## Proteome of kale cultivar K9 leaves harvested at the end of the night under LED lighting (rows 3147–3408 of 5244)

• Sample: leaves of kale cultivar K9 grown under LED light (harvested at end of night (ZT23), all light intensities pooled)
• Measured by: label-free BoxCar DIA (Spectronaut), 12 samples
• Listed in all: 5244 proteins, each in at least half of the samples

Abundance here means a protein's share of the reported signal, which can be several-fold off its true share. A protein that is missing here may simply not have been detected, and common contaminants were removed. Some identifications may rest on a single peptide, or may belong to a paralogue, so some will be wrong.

| Gene or accession | Name | Amount (ppm) |
| --- | --- | --- |
| A0A0D3D0Y9 | Uncharacterized protein | 20 |
| A0A0D3B097 | Thioredoxin-like protein YLS8 | 20 |
| A0A0D3DZU3 | LEA_2 domain-containing protein | 20 |
| A0A0D3B703 | Membrane insertase YidC/Oxa/ALB C-terminal domain-containing protein | 20 |
| A0A0D3AY17 | Carboxypeptidase | 20 |
| A0A0D3B9L0 | Glyceraldehyde-3-phosphate dehydrogenase | 20 |
| A0A0D3B265 | beta-glucosidase | 20 |
| A0A0D3AY50 | X8 domain-containing protein | 20 |
| A0A0D3DWN7 | Pyruvate carboxyltransferase domain-containing protein | 20 |
| A0A0D3CBS0 | Dehydrin | 20 |
| A0A0D3AQK4 | NTP_transferase domain-containing protein | 20 |
| A0A0D3C082 | RRM domain-containing protein | 20 |
| A0A0D3ACT1 | Cyclic nucleotide-binding domain-containing protein | 20 |
| A0A0D3DI36 | RRM domain-containing protein | 20 |
| A0A0D3DVA6 | non-specific serine/threonine protein kinase | 20 |
| A0A0D3D178 | Tetratricopeptide repeat protein SKI3 | 20 |
| A0A0D3ACR2 | Protein kinase domain-containing protein | 20 |
| A0A0D2ZY38 | Uncharacterized protein | 20 |
| A0A0D3ECI7 | Alkyl transferase | 20 |
| A0A0D3AWL1 | Alpha-1,4 glucan phosphorylase | 20 |
| A0A0D3C779 | Thiamine pyrophosphokinase | 20 |
| A0A0D3BZ97 | Helicase ATP-binding domain-containing protein | 20 |
| A0A0D3CLM6 | t-SNARE coiled-coil homology domain-containing protein | 20 |
| A0A0D3C670 | Ribosomal protein L30 ferredoxin-like fold domain-containing protein | 20 |
| A0A0D3DYQ5 | Fe2OG dioxygenase domain-containing protein | 20 |
| A0A0D3B1Y5 | Peptidylprolyl isomerase | 20 |
| A0A0D3CCE9 | alcohol dehydrogenase | 20 |
| A0A0D3BNM6 | AMP-binding domain-containing protein | 20 |
| A0A0D3E3H5 | Glucan endo-1,3-beta-D-glucosidase | 20 |
| A0A0D3C275 | 3-ketoacyl-CoA synthase | 20 |
| A0A0D3BDI0 | DNA helicase | 20 |
| A0A0D3BCM9 | Glycosyltransferase | 20 |
| A0A0D3C8L3 | Superoxide dismutase | 20 |
| A0A0D3AED5 | Protein RRP5 homolog | 20 |
| A0A0D3CMX8 | DUF2470 domain-containing protein | 20 |
| A0A0D3BKP7 | PSP domain-containing protein | 20 |
| A0A0D3CNY1 | Sec3-PIP2_bind domain-containing protein | 20 |
| A0A0D3B7B5 | Uncharacterized protein | 20 |
| A0A0D3C4L8 | Phosphopyruvate hydratase | 20 |
| A0A0D3DL36 | Purple acid phosphatase | 20 |
| A0A0D3AB11 | NAD(P)-bd_dom domain-containing protein | 20 |
| A0A0D3A6X0 | tRNA (guanine(37)-N1)-methyltransferase | 20 |
| A0A0D3CWE6 | Malic enzyme | 19 |
| A0A0D3BR99 | Thioredoxin domain-containing protein | 19 |
| A0A0D3BRD8 | Glycosyltransferase | 19 |
| A0A0D3CUF9 | TBCC domain-containing protein 1 | 19 |
| A0A0D3DKI6 | Annexin | 19 |
| A0A0D3BW58 | MPN domain-containing protein | 19 |
| A0A0D3CVM6 | CTLH domain-containing protein | 19 |
| A0A0D3CYX0 | Usp domain-containing protein | 19 |
| A0A0D3DP77 | Longin domain-containing protein | 19 |
| A0A0D3AY72 | C2H2-type domain-containing protein | 19 |
| A0A0D3D0A1 | ATPase_AAA_core domain-containing protein | 19 |
| A0A0D3B406 | RRM domain-containing protein | 19 |
| A0A0D3DMQ9 | MHD domain-containing protein | 19 |
| A0A0D3CDU1 | RRM domain-containing protein | 19 |
| A0A0D3EIE4 | DNA/pantothenate metabolism flavoprotein C-terminal domain-containing protein | 19 |
| A0A0D3A332 | Glutamine amidotransferase type-1 domain-containing protein | 19 |
| A0A0D3CWX7 | Uncharacterized protein | 19 |
| A0A0D3ALC1 | Hflx-type G domain-containing protein | 19 |
| A0A0D3DHE4 | CXXC motif containing zinc binding protein | 19 |
| A0A0D3C2C9 | LEA_2 domain-containing protein | 19 |
| A0A0D3BWI9 | 4-hydroxy-tetrahydrodipicolinate synthase | 19 |
| A0A0D3E0G2 | Methyltransferase type 11 domain-containing protein | 19 |
| A0A0D3ACE5 | TF-B3 domain-containing protein | 19 |
| A0A0D3CAZ7 | Tr-type G domain-containing protein | 19 |
| A0A0D3B7P7 | Ribosomal RNA small subunit methyltransferase G | 19 |
| A0A0D3BR07 | Acetyl-CoA carboxytransferase | 19 |
| A0A0D3E4A4 | WD_REPEATS_REGION domain-containing protein | 19 |
| A0A0D3ASB8 | Exocyst complex component | 19 |
| A0A0D3AKF7 | CN hydrolase domain-containing protein | 19 |
| A0A0D2ZW19 | Uncharacterized protein | 19 |
| A0A0D3BB98 | Pectinesterase | 19 |
| A0A0D3CL41 | LEA_2 domain-containing protein | 19 |
| A0A0D3CC56 | Calcium-binding EF hand family protein | 19 |
| A0A0D3DPH2 | Methionine aminopeptidase | 19 |
| A0A0D3A9L5 | Protein kinase domain-containing protein | 19 |
| A0A0D3AQ77 | SurE domain-containing protein | 19 |
| A0A0D3A4H8 | Glyco_18 domain-containing protein | 19 |
| A0A0D3D3H8 | Protein EXORDIUM-like 5 | 19 |
| A0A0D3BYD5 | Glutaredoxin-dependent peroxiredoxin | 19 |
| A0A0D3B7M9 | Protein kinase domain-containing protein | 19 |
| A0A0D3CEP2 | Calcyclin-binding protein | 19 |
| A0A0D3EGV3 | KRR1 small subunit processome component | 19 |
| A0A0D3DN41 | Thioredoxin domain-containing protein | 19 |
| A0A0D3A200 | Coatomer subunit gamma | 19 |
| A0A0D3DGT5 | Thioredoxin domain-containing protein | 19 |
| A0A0D3EG16 | EF1_GNE domain-containing protein | 19 |
| A0A0D3A3E9 | Thioredoxin domain-containing protein | 19 |
| A0A0D3CBL6 | ABC transporter permease protein | 19 |
| A0A0D3BSG3 | Pre-mRNA-processing factor 19 | 19 |
| A0A0D3E3X4 | Gnk2-homologous domain-containing protein | 19 |
| A0A0D3E770 | HABP4_PAI-RBP1 domain-containing protein | 19 |
| A0A0D3AD19 | TPR_REGION domain-containing protein | 19 |
| A0A0D3EER1 | Uncharacterized protein | 19 |
| A0A0D3C7T6 | Ubiquitin-like modifier-activating enzyme 5 | 19 |
| A0A0D3CLE6 | Non-specific serine/threonine protein kinase | 19 |
| A0A0D3D8W8 | Eukaryotic translation initiation factor 3 subunit D | 19 |
| A0A0D3AFU0 | Sinigrinase | 19 |
| A0A0D3B443 | Pyr_redox_2 domain-containing protein | 19 |
| A0A0D3CTG5 | CCR4-NOT transcription complex subunit 1-like | 19 |
| A0A0D3APA2 | EF-hand domain-containing protein | 19 |
| A0A0D3DSE0 | Protein kinase domain-containing protein | 19 |
| A0A0D3CCI9 | VTT domain-containing protein | 19 |
| A0A0D3D9S8 | HABP4_PAI-RBP1 domain-containing protein | 19 |
| A0A0D3E3R7 | TPR_REGION domain-containing protein | 19 |
| A0A0D3DJL7 | ResB-like domain-containing protein | 19 |
| A0A0D3E9D5 | Phospholipase D | 19 |
| A0A0D3BWQ0 | Dynamin-related protein 1E | 19 |
| A0A0D3C2A7 | Structural maintenance of chromosomes protein | 19 |
| A0A0D3BYB7 | RNA helicase | 19 |
| A0A0D3A8T7 | CAAD domain-containing protein | 18 |
| A0A0D3A499 | NB-ARC domain-containing protein | 18 |
| A0A0D3AQ59 | RNA helicase | 18 |
| A0A0D3DBB2 | Vesicle tethering protein Uso1/P115-like head domain-containing protein | 18 |
| A0A0D3E753 | Transket_pyr domain-containing protein | 18 |
| A0A0D3BIW4 | Metallo-beta-lactamase domain-containing protein | 18 |
| A0A0D3A691 | UMP-CMP kinase | 18 |
| A0A0D3AL97 | Hydroxyisourate hydrolase | 18 |
| A0A0D3EDG9 | Str_synth domain-containing protein | 18 |
| A0A0D3AR32 | Oxidored_FMN domain-containing protein | 18 |
| A0A0D3D9X4 | tRNA (guanine(9)-N(1))-methyltransferase | 18 |
| A0A0D3CL87 | Elongator complex protein 4 | 18 |
| A0A0D3D360 | SWIM-type domain-containing protein | 18 |
| A0A0D3AJS0 | Bulb-type lectin domain-containing protein | 18 |
| A0A0D3AYS8 | 3-hydroxyisobutyryl-CoA hydrolase | 18 |
| A0A0D2ZY22 | Pectinesterase | 18 |
| A0A0D3AM69 | Protein arginine N-methyltransferase PRMT10 | 18 |
| A0A0D3BWQ7 | Sinigrinase | 18 |
| A0A0D3CYB1 | Eukaryotic translation initiation factor 3 subunit J | 18 |
| A0A0D3CN39 | Glutathione transferase | 18 |
| A0A0D2ZSY1 | Expansin | 18 |
| A0A0D3CJN8 | VHS domain-containing protein | 18 |
| A0A0D3D9H5 | RimM N-terminal domain-containing protein | 18 |
| A0A0D3DBQ7 | Nitrile-specifier protein 5 | 18 |
| A0A0D3C702 | 60S acidic ribosomal protein P1 | 18 |
| A0A0D3B5L5 | PRA1 family protein | 18 |
| A0A0D3BBX8 | Flavoprotein domain-containing protein | 18 |
| A0A0D3B3A0 | MPN domain-containing protein | 18 |
| A0A0D3DSM8 | RAB6-interacting golgin | 18 |
| A0A0D3EAQ3 | AAA domain-containing protein | 18 |
| A0A0D3E0U5 | Protein PEP-RELATED DEVELOPMENT ARRESTED 1, chloroplastic | 18 |
| A0A0D2ZW64 | FAD-binding PCMH-type domain-containing protein | 18 |
| A0A0D3ABW4 | O-fucosyltransferase family protein | 18 |
| A0A0D3C9K1 | NAD(P)-bd_dom domain-containing protein | 18 |
| A0A0D3E2G0 | Uncharacterized protein | 18 |
| A0A0D3BJI7 | MICOS complex subunit MIC60 | 18 |
| A0A0D3BAL6 | Nuclear pore complex protein NUP1 | 18 |
| A0A0D3AC28 | Peptidase M16 C-terminal domain-containing protein | 18 |
| A0A0D3DC47 | DUF7906 domain-containing protein | 18 |
| A0A0D3DDY1 | GDP-mannose 4,6-dehydratase | 18 |
| A0A0D3DQA3 | Isochorismate synthase | 18 |
| A0A0D3ADZ3 | YTH domain-containing protein | 18 |
| A0A0D3E0V5 | Cytochrome b5 heme-binding domain-containing protein | 18 |
| A0A0D3EI87 | F-box domain-containing protein | 18 |
| A0A0D3AN44 | NERD domain-containing protein | 18 |
| A0A0D3B8X7 | NifU domain-containing protein | 18 |
| A0A0D3DSL0 | Carbonic anhydrase | 18 |
| A0A0D3B426 | E2 ubiquitin-conjugating enzyme | 18 |
| A0A0D3CJI6 | Kinesin motor domain-containing protein | 18 |
| A0A0D3DPA6 | Dynamin-type G domain-containing protein | 18 |
| A0A0D3EAH6 | Pyruvate kinase | 18 |
| A0A0D3CTI9 | RNA helicase | 18 |
| A0A0D3D6E8 | Uncharacterized protein | 18 |
| A0A0D3A602 | MHD domain-containing protein | 18 |
| A0A0D3C1W1 | F-box domain-containing protein | 18 |
| A0A0D3DGJ7 | Uncharacterized protein | 18 |
| A0A0D3B131 | Nodulin-like domain-containing protein | 18 |
| A0A0D3DXB9 | Valyl-tRNA synthetase | 18 |
| A0A0D3EAQ6 | Cytochrome b5 heme-binding domain-containing protein | 18 |
| A0A0D3BDS4 | Polyadenylate-binding protein | 18 |
| A0A0D3B672 | Glutamine amidotransferase type-2 domain-containing protein | 18 |
| A0A0D3DN62 | Proton pump-interactor 1 | 18 |
| A0A0D3CFA8 | ULP_PROTEASE domain-containing protein | 18 |
| A0A0D2ZQF5 | Ribosomal protein L2 | 18 |
| A0A0D3BBH2 | Brix domain-containing protein | 18 |
| CYN | Cyanate hydratase | 18 |
| A0A0D3CA96 | CRAL-TRIO domain-containing protein | 18 |
| A0A0D3AFT6 | C2 domain-containing protein | 18 |
| A0A0D3CUP4 | Uncharacterized protein | 18 |
| A0A0D3BGG0 | Vacuolar protein sorting-associated protein 29 | 18 |
| A0A0D3BUB9 | Protein argonaute 5 | 18 |
| A0A0D3B533 | TPX2 domain-containing protein | 18 |
| A0A0D3AZS7 | Translocase of chloroplast | 18 |
| A0A0D3CTX6 | LisH domain-containing protein | 18 |
| A0A0D3DEC3 | IBB domain-containing protein | 18 |
| A0A0D3CN76 | DJ-1/PfpI domain-containing protein | 18 |
| A0A0D3BA71 | SANT domain-containing protein | 18 |
| A0A0D3A1Y0 | Complex I-B22 | 18 |
| A0A0D3CL77 | WD_REPEATS_REGION domain-containing protein | 18 |
| A0A0D3CWW3 | Hydrolase_4 domain-containing protein | 18 |
| A0A0D3CM45 | GPI transamidase component PIG-S | 18 |
| A0A0D3BE81 | Uncharacterized protein | 17 |
| A0A0D3EBU0 | Glucan endo-1,3-beta-D-glucosidase | 17 |
| A0A0D3DM78 | Oligopeptide transporter 3 | 17 |
| A0A0D3DPD6 | UDP-glucose 4-epimerase | 17 |
| A0A0D3A3P0 | Lipase_GDSL domain-containing protein | 17 |
| A0A0D3BFH9 | MI domain-containing protein | 17 |
| A0A0D3CMB7 | Pentacotripeptide-repeat region of PRORP domain-containing protein | 17 |
| A0A0D3CDE3 | Heat shock protein 70 | 17 |
| A0A0D2ZSR9 | GST N-terminal domain-containing protein | 17 |
| A0A0D3A7U4 | Vesicle-associated membrane protein 724 | 17 |
| A0A0D3CCZ4 | Glutathione S-transferase | 17 |
| A0A0D3C9V9 | RRM domain-containing protein | 17 |
| A0A0D3DJH0 | 3-oxoacyl-[acyl-carrier-protein] reductase | 17 |
| A0A0D3C835 | SHSP domain-containing protein | 17 |
| A0A0D2ZPT8 | Uncharacterized protein | 17 |
| A0A0D3DXU2 | Uncharacterized protein | 17 |
| A0A0D3CJR8 | FA_desaturase domain-containing protein | 17 |
| A0A0D3B917 | ATOZI1 | 17 |
| A0A0D3CP46 | Non-specific serine/threonine protein kinase | 17 |
| A0A0D3DTN5 | HIT domain-containing protein | 17 |
| A0A0D3DWR1 | Nascent polypeptide-associated complex subunit beta | 17 |
| A0A0D3EGC2 | argininosuccinate lyase | 17 |
| A0A0D3AJ74 | Clp R domain-containing protein | 17 |
| A0A0D3C1Q4 | Serine carboxypeptidase S28 family protein | 17 |
| A0A0D3BEV6 | Uncharacterized protein | 17 |
| A0A0D3CQG9 | WD_REPEATS_REGION domain-containing protein | 17 |
| A0A0D3DJ58 | Glyco_transf_20 domain-containing protein | 17 |
| A0A0D3DB82 | Prohibitin | 17 |
| A0A0D3E6H5 | FAD-binding PCMH-type domain-containing protein | 17 |
| A0A0D3B541 | RNA helicase | 17 |
| A0A0D3DWT0 | Myosin motor domain-containing protein | 17 |
| A0A0D3A5Y1 | DUF1682 domain-containing protein | 17 |
| A0A0D3CHB5 | Uncharacterized protein | 17 |
| A0A0D3BQM9 | Jacalin-type lectin domain-containing protein | 17 |
| A0A0D3EBX2 | Nucleosome assembly protein | 17 |
| A0A0D3BDJ8 | CYTH domain-containing protein | 17 |
| A0A0D3BHS6 | 5-amino-6-(5-phosphoribosylamino)uracil reductase | 17 |
| A0A0D3ARK9 | Histone acetyltransferase | 17 |
| A0A0D3B7Y9 | Cupin_3 domain-containing protein | 17 |
| A0A0D3C7P5 | Fe2OG dioxygenase domain-containing protein | 17 |
| A0A0D3DHW6 | Uncharacterized protein | 17 |
| A0A0D3E2T7 | Uncharacterized protein | 17 |
| A0A0D3E6Y5 | Uncharacterized protein | 17 |
| A0A0D3DUD8 | Uncharacterized protein | 17 |
| MENG | 2-phytyl-1,4-beta-naphthoquinone methyltransferase, chloroplastic | 17 |
| A0A0D3ASZ2 | UBX domain-containing protein | 17 |
| A0A0D3BLT8 | Tify domain-containing protein | 17 |
| A0A0D3CE14 | DUF7950 domain-containing protein | 17 |
| A0A0D3DZG4 | rRNA adenine N(6)-methyltransferase | 17 |
| A0A0D3CKY5 | C3H1-type domain-containing protein | 17 |
| A0A0D3BU47 | Beta-galactosidase | 17 |
| A0A0D3DVQ0 | CYTOSOL_AP domain-containing protein | 17 |
| A0A0D3DW09 | GRAM domain-containing protein | 17 |
| A0A0D3DST8 | Diaminopimelate epimerase | 17 |
| A0A0D3CNI0 | DUF4205 domain-containing protein | 17 |
| A0A0D3DXD1 | Pectate lyase | 17 |
| A0A0D3C692 | Ribose-phosphate diphosphokinase | 17 |
| A0A0D3BYI8 | TatD related DNase | 17 |
| A0A0D3DKE8 | Cytochrome P450 83B1 | 17 |
| A0A0D3AIW7 | Methyltransferase | 17 |
| A0A0D3D365 | Peptidyl-prolyl cis-trans isomerase | 17 |
| A0A0D3BZN2 | PALP domain-containing protein | 17 |
| A0A0D3A322 | Hydrophobic protein OSR8 | 17 |
| A0A0D3AJ30 | Epimerase domain-containing protein | 17 |
| A0A0D3DSB5 | Uncharacterized protein | 17 |
| A0A0D3CQ12 | Exocyst subunit Exo70 family protein | 17 |
| A0A0D3AF09 | Thioredoxin domain-containing protein | 17 |
| A0A0D3BDA5 | Ribosomal_L18_c domain-containing protein | 17 |
| A0A0D3BJD1 | Uncharacterized protein | 17 |
| A0A0D3AIW8 | Structural constituent of ribosome | 17 |